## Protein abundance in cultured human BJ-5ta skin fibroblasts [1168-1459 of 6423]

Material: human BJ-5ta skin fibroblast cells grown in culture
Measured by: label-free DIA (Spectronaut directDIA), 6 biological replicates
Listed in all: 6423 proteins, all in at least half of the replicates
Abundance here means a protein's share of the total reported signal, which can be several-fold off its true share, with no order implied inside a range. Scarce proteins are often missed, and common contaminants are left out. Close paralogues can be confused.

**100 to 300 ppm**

| symbol | protein |
| --- | --- |
| ABCF1 | ATP-binding cassette sub-family F member 1 |
| ACTA1 | Actin, alpha skeletal muscle |
| ACTL6A | Actin-like protein 6A |
| AIP | AH receptor-interacting protein |
| AK1 | Adenylate kinase isoenzyme 1 |
| ALDH1L2 | Mitochondrial 10-formyltetrahydrofolate dehydrogenase |
| ANKRD13A | Ankyrin repeat domain-containing protein 13A |
| API5 | Apoptosis inhibitor 5 |
| APMAP | Adipocyte plasma membrane-associated protein |
| ARHGAP18 | Rho GTPase-activating protein 18 |
| ATP5PD | ATP synthase peripheral stalk subunit d, mitochondrial |
| BAG6 | Large proline-rich protein BAG6 |
| BAX | Apoptosis regulator BAX |
| BCAR1 | Breast cancer anti-estrogen resistance protein 1 |
| BCAT1 | Branched-chain-amino-acid aminotransferase, cytosolic |
| CCDC22 | Coiled-coil domain-containing protein 22 |
| CCN1 | CCN family member 1 |
| CDC5L | Cell division cycle 5-like protein |
| CNPY2 | Protein canopy homolog 2 |
| COX6B1 | Cytochrome c oxidase subunit 6B1 |
| CPSF6 | Cleavage and polyadenylation specificity factor subunit 6 |
| CRK | Adapter molecule crk |
| CRYBG1 | Beta/gamma crystallin domain-containing protein 1 |
| CTSZ | Cathepsin Z |
| DAZAP1 | DAZ-associated protein 1 |
| DDX50 | ATP-dependent RNA helicase DDX50 |
| DECR1 | 2,4-dienoyl-CoA reductase [(3E)-enoyl-CoA-producing], mitochondrial |
| DHX30 | ATP-dependent RNA helicase DHX30 |
| DKC1 | H/ACA ribonucleoprotein complex subunit DKC1 |
| DOCK10 | Dedicator of cytokinesis protein 10 |
| DRG1 | Developmentally-regulated GTP-binding protein 1 |
| DYNC1LI2 | Cytoplasmic dynein 1 light intermediate chain 2 |
| EDF1 | Endothelial differentiation-related factor 1 |
| EIF3J | Eukaryotic translation initiation factor 3 subunit J |
| EMD | Emerin |
| ENAH | Protein enabled homolog |
| ENSP00000354508.3 |  |
| ENSP00000400842.2 |  |
| ENSP00000431482.1 |  |
| ENSP00000498679.1 |  |
| ENSP00000500993.1 |  |
| ERBIN | Erbin |
| ESYT2 | Extended synaptotagmin-2 |
| FAM98A | Protein FAM98A |
| FBLIM1 | Filamin-binding LIM protein 1 |
| FBLN1 | Fibulin-1 |
| FDPS | Farnesyl pyrophosphate synthase |
| FLOT1 | Flotillin-1 |
| FRYL | Protein furry homolog-like |
| FSTL1 | Follistatin-related protein 1 |
| GALK1 | Galactokinase |
| GFUS | GDP-L-fucose synthase |
| GNB1 | Guanine nucleotide-binding protein G(I)/G(S)/G(T) subunit beta-1 |
| GNL3 | Guanine nucleotide-binding protein-like 3 |
| GSR | Glutathione reductase, mitochondrial |
| GYG1 | Glycogenin-1 |
| HADH | Hydroxyacyl-coenzyme A dehydrogenase, mitochondrial |
| HDGFL2 | Hepatoma-derived growth factor-related protein 2 |
| HEBP1 | Heme-binding protein 1 |
| HK2 | Hexokinase-2 |
| HSPBP1 | Hsp70-binding protein 1 |
| IFI16 | Gamma-interferon-inducible protein 16 |
| IMPA1 | Inositol monophosphatase 1 |
| IQGAP3 | Ras GTPase-activating-like protein IQGAP3 |
| L1CAM | Neural cell adhesion molecule L1 |
| LUC7L2 | Putative RNA-binding protein Luc7-like 2 |
| MAGED2 | Melanoma-associated antigen D2 |
| MAP2K2 | Dual specificity mitogen-activated protein kinase kinase 2 |
| MAP3K20 | Mitogen-activated protein kinase kinase kinase 20 |
| MAT2B | Methionine adenosyltransferase 2 subunit beta |
| MOV10 | Helicase MOV-10 |
| MPRIP | Myosin phosphatase Rho-interacting protein |
| MSH2 | DNA mismatch repair protein Msh2 |
| MSH6 | DNA mismatch repair protein Msh6 |
| MTA2 | Metastasis-associated protein MTA2 |
| MTHFD1L | Monofunctional C1-tetrahydrofolate synthase, mitochondrial |
| MYO5A | Unconventional myosin-Va |
| MYPN | Myopalladin |
| NAA10 | N-alpha-acetyltransferase 10 |
| NAT10 | RNA cytidine acetyltransferase |
| NHERF1 | Na(+)/H(+) exchange regulatory cofactor NHE-RF1 |
| NNT | NAD(P) transhydrogenase, mitochondrial |
| NPLOC4 | Nuclear protein localization protein 4 homolog |
| NUP155 | Nuclear pore complex protein Nup155 |
| P3H3 | Prolyl 3-hydroxylase 3 |
| PARVA | Alpha-parvin |
| PCYT1A | Choline-phosphate cytidylyltransferase A |
| PES1 | Pescadillo homolog |
| PITPNB | Phosphatidylinositol transfer protein beta isoform |
| PLAA | Phospholipase A-2-activating protein |
| PLCB3 | 1-phosphatidylinositol 4,5-bisphosphate phosphodiesterase beta-3 |
| PNN | Pinin |
| PPME1 | Protein phosphatase methylesterase 1 |
| PPP3CA | Protein phosphatase 3 catalytic subunit alpha |
| PQBP1 | Polyglutamine-binding protein 1 |
| PRRC1 | Protein PRRC1 |
| PSMD8 | 26S proteasome non-ATPase regulatory subunit 8 |
| PTPN23 | Tyrosine-protein phosphatase non-receptor type 23 |
| RAB3GAP2 | Rab3 GTPase-activating protein non-catalytic subunit |
| RBBP4 | Histone-binding protein RBBP4 |
| RBM25 | RNA-binding protein 25 |
| RCC1 | Regulator of chromosome condensation |
| RNPS1 | RNA-binding protein with serine-rich domain 1 |
| RO60 | RNA-binding protein RO60 |
| RRM2 | Ribonucleoside-diphosphate reductase subunit M2 |
| RRP12 | RRP12-like protein |
| S100A16 | Protein S100-A16 |
| SART3 | Spliceosome associated factor 3, U4/U6 recycling protein |
| SDHA | Succinate dehydrogenase [ubiquinone] flavoprotein subunit, mitochondrial |
| SEPTIN10 | Septin-10 |
| SLK | STE20-like serine/threonine-protein kinase |
| SMARCA1 | SWI/SNF-related matrix-associated actin-dependent regulator of chromatin subfamily A member 1 |
| SMTN | Smoothelin |
| SNX2 | Sorting nexin-2 |
| SNX9 | Sorting nexin-9 |
| SPAG9 | C-Jun-amino-terminal kinase-interacting protein 4 |
| SPCS2 | Signal peptidase complex subunit 2 |
| SPHKAP | A-kinase anchor protein SPHKAP |
| SRRM1 | Serine/arginine repetitive matrix protein 1 |
| STAT3 | Signal transducer and activator of transcription 3 |
| STK24 | Serine/threonine-protein kinase 24 |
| STOML2 | Stomatin-like protein 2, mitochondrial |
| SURF4 | Surfeit locus protein 4 |
| TBCD | Tubulin-specific chaperone D |
| TCEA1 | Transcription elongation factor A protein 1 |
| THOP1 | Thimet oligopeptidase |
| TJP2 | Tight junction protein 2 |
| TOMM70 | Mitochondrial import receptor subunit TOM70 |
| TOP2A | DNA topoisomerase 2-alpha |
| TRIP11 | Thyroid receptor-interacting protein 11 |
| U2AF1 | Splicing factor U2AF 35 kDa subunit |
| UBE2K | Ubiquitin-conjugating enzyme E2 K |
| UBTF | Nucleolar transcription factor 1 |
| UFD1 | Ubiquitin recognition factor in ER-associated degradation protein 1 |
| UFM1 | Ubiquitin-fold modifier 1 |
| UHRF1 | E3 ubiquitin-protein ligase UHRF1 |
| USP10 | Ubiquitin carboxyl-terminal hydrolase 10 |
| VPS4B | Vacuolar protein sorting-associated protein 4B |
| YBX3 | Y-box-binding protein 3 |
| YKT6 | Synaptobrevin homolog YKT6 |
| ZFYVE19 | Abscission/NoCut checkpoint regulator |

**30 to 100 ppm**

| gene | name |
| --- | --- |
| ABI1 | Abl interactor 1 |
| ACOT9 | Acyl-coenzyme A thioesterase 9, mitochondrial |
| ACP1 | Low molecular weight phosphotyrosine protein phosphatase |
| ADD1 | Alpha-adducin |
| AKR7A2 | Aflatoxin B1 aldehyde reductase member 2 |
| ATOX1 | Copper transport protein ATOX1 |
| BLVRA | Biliverdin reductase A |
| BOP1 | Ribosome biogenesis protein BOP1 |
| BZW2 | eIF5-mimic protein 1 |
| CARHSP1 | Calcium-regulated heat-stable protein 1 |
| CARM1 | Histone-arginine methyltransferase CARM1 |
| CCAR1 | Cell division cycle and apoptosis regulator protein 1 |
| CCDC50 | Coiled-coil domain-containing protein 50 |
| CD99 | CD99 antigen |
| CDH2 | Cadherin-2 |
| CDK1 | Cyclin-dependent kinase 1 |
| CEP170 | Centrosomal protein of 170 kDa |
| CNP | 2',3'-cyclic-nucleotide 3'-phosphodiesterase |
| COPS3 | COP9 signalosome complex subunit 3 |
| COPS5 | COP9 signalosome complex subunit 5 |
| COPS6 | COP9 signalosome complex subunit 6 |
| COPZ2 | Coatomer subunit zeta-2 |
| CRKL | Crk-like protein |
| CRYZ | Quinone oxidoreductase |
| CSNK2A1 | Casein kinase II subunit alpha |
| CSTF2 | Cleavage stimulation factor subunit 2 |
| DDAH1 | N(G),N(G)-dimethylarginine dimethylaminohydrolase 1 |
| DDX18 | ATP-dependent RNA helicase DDX18 |
| DDX23 | Probable ATP-dependent RNA helicase DDX23 |
| DDX27 | Probable ATP-dependent RNA helicase DDX27 |
| DHX29 | ATP-dependent RNA helicase DHX29 |
| DLAT | Dihydrolipoyllysine-residue acetyltransferase component of pyruvate dehydrogenase complex, mitochondrial |
| DNAJB1 | DnaJ homolog subfamily B member 1 |
| DNAJC3 | DnaJ homolog subfamily C member 3 |
| DNMBP | Dynamin-binding protein |
| EBNA1BP2 | Probable rRNA-processing protein EBP2 |
| ENSP00000386458.3 |  |
| ENSP00000400168.1 |  |
| ENSP00000482277.1 |  |
| ENSP00000489752.1 |  |
| ENSP00000499463.1 |  |
| EPS15L1 | Epidermal growth factor receptor substrate 15-like 1 |
| FTSJ3 | pre-rRNA 2'-O-ribose RNA methyltransferase FTSJ3 |
| GBA1 | Lysosomal acid glucosylceramidase |
| GIGYF2 | GRB10-interacting GYF protein 2 |
| GMPPA | Mannose-1-phosphate guanylyltransferase regulatory subunit alpha |
| GNA11 | Guanine nucleotide-binding protein subunit alpha-11 |
| GNAS | Guanine nucleotide-binding protein G(s) subunit alpha isoforms short |
| GNS | N-acetylglucosamine-6-sulfatase |
| GOLGB1 | Golgin subfamily B member 1 |
| GORASP2 | Golgi reassembly-stacking protein 2 |
| GPC1 | Glypican-1 |
| GPS1 | COP9 signalosome complex subunit 1 |
| GPX8 | Probable glutathione peroxidase 8 |
| GRHPR | Glyoxylate reductase/hydroxypyruvate reductase |
| GSDME | Gasdermin-E |
| HEATR1 | HEAT repeat-containing protein 1 |
| HIBADH | 3-hydroxyisobutyrate dehydrogenase, mitochondrial |
| HNRNPH2 | Heterogeneous nuclear ribonucleoprotein H2 |
| IGFBP7 | Insulin-like growth factor-binding protein 7 |
| ITPA | Inosine triphosphate pyrophosphatase |
| KNTC1 | Kinetochore-associated protein 1 |
| KPNA3 | Importin subunit alpha-4 |
| LAMP2 | Lysosome-associated membrane glycoprotein 2 |
| LANCL1 | Glutathione S-transferase LANCL1 |
| LPXN | Leupaxin |
| LRPAP1 | Alpha-2-macroglobulin receptor-associated protein |
| LSM3 | U6 snRNA-associated Sm-like protein LSm3 |
| LUC7L | Putative RNA-binding protein Luc7-like 1 |
| MAP4K4 | Mitogen-activated protein kinase kinase kinase kinase 4 |
| MAP7D1 | MAP7 domain-containing protein 1 |
| MAPK3 | Mitogen-activated protein kinase 3 |
| MCTS1 | Malignant T-cell-amplified sequence 1 |
| METAP2 | Methionine aminopeptidase 2 |
| MOGS | Mannosyl-oligosaccharide glucosidase |
| MTREX | Exosome RNA helicase MTR4 |
| MYO18A | Unconventional myosin-XVIIIa |
| NAE1 | NEDD8-activating enzyme E1 regulatory subunit |
| NCEH1 | Neutral cholesterol ester hydrolase 1 |
| NDUFS3 | NADH dehydrogenase [ubiquinone] iron-sulfur protein 3, mitochondrial |
| NENF | Neudesin |
| NHLRC2 | NHL repeat-containing protein 2 |
| NIT2 | Omega-amidase NIT2 |
| NMD3 | 60S ribosomal export protein NMD3 |
| NOTCH2 | Neurogenic locus notch homolog protein 2 |
| NRP1 | Neuropilin-1 |
| NUDT5 | ADP-sugar pyrophosphatase |
| NUP153 | Nuclear pore complex protein Nup153 |
| NUP205 | Nuclear pore complex protein Nup205 |
| OGDH | 2-oxoglutarate dehydrogenase complex component E1 |
| ORC1 | Origin recognition complex subunit 1 |
| PAFAH1B3 | Platelet-activating factor acetylhydrolase IB subunit alpha1 |
| PCNP | PEST proteolytic signal-containing nuclear protein |
| PDXDC1 | Pyridoxal-dependent decarboxylase domain-containing protein 1 |
| PELP1 | Proline-, glutamic acid- and leucine-rich protein 1 |
| PFDN1 | Prefoldin subunit 1 |
| PFDN5 | Prefoldin subunit 5 |
| PFKM | ATP-dependent 6-phosphofructokinase, muscle type |
| PHLDB1 | Pleckstrin homology-like domain family B member 1 |
| PLXNB2 | Plexin-B2 |
| PMPCB | Mitochondrial-processing peptidase subunit beta |
| POLR2B | DNA-directed RNA polymerase II subunit RPB2 |
| PPP1R14B | Protein phosphatase 1 regulatory subunit 14B |
| PPP2R2A | Serine/threonine-protein phosphatase 2A 55 kDa regulatory subunit B alpha isoform |
| PRKCA | Protein kinase C alpha type |
| PRPF6 | Pre-mRNA-processing factor 6 |
| PRRC2A | Protein PRRC2A |
| PSIP1 | PC4 and SFRS1-interacting protein |
| PSMD7 | 26S proteasome non-ATPase regulatory subunit 7 |
| PTK7 | Inactive tyrosine-protein kinase 7 |
| PTPA | Serine/threonine-protein phosphatase 2A activator |
| RAB10 | Ras-related protein Rab-10 |
| RAB6A | Ras-related protein Rab-6A |
| RAD50 | DNA repair protein RAD50 |
| RALB | Ras-related protein Ral-B |
| RBM12 | RNA-binding protein 12 |
| RIPOR1 | Rho family-interacting cell polarization regulator 1 |
| SCYL1 | N-terminal kinase-like protein |
| SEC16A | Protein transport protein Sec16A |
| SEC24A | Protein transport protein Sec24A |
| SGTA | Small glutamine-rich tetratricopeptide repeat-containing protein alpha |
| SMS | Spermine synthase |
| SNRPE | Small nuclear ribonucleoprotein E |
| SSBP1 | Single-stranded DNA-binding protein, mitochondrial |
| SSR1 | Translocon-associated protein subunit alpha |
| STAM | Signal transducing adapter molecule 1 |
| SUMF2 | Inactive C-alpha-formylglycine-generating enzyme 2 |
| SUPT5H | Transcription elongation factor SPT5 |
| SUPT6H | Transcription elongation factor SPT6 |
| SWAP70 | Switch-associated protein 70 |
| SYNPO2 | Synaptopodin-2 |
| TIA1 | Cytotoxic granule associated RNA binding protein TIA1 |
| TMED9 | Transmembrane emp24 domain-containing protein 9 |
| TMEM214 | Transmembrane protein 214 |
| TNS3 | Tensin-3 |
| TRIP12 | E3 ubiquitin-protein ligase TRIP12 |
| TSN | Translin |
| TTLL12 | Tubulin--tyrosine ligase-like protein 12 |
| TUBA4A | Tubulin alpha-4A chain |
| TXNDC9 | Thioredoxin domain-containing protein 9 |
| UBA3 | NEDD8-activating enzyme E1 catalytic subunit |
| UBE2I | SUMO-conjugating enzyme UBC9 |
| UBE2M | NEDD8-conjugating enzyme Ubc12 |
| UBE2Z | Ubiquitin-conjugating enzyme E2 Z |
| UCHL3 | Ubiquitin carboxyl-terminal hydrolase isozyme L3 |
| UFL1 | E3 UFM1-protein ligase 1 |
| VASN | Vasorin |
| VBP1 | Prefoldin subunit 3 |
| WDR12 | Ribosome biogenesis protein WDR12 |
| YLPM1 | YLP motif-containing protein 1 |
| YTHDF2 | YTH domain-containing family protein 2 |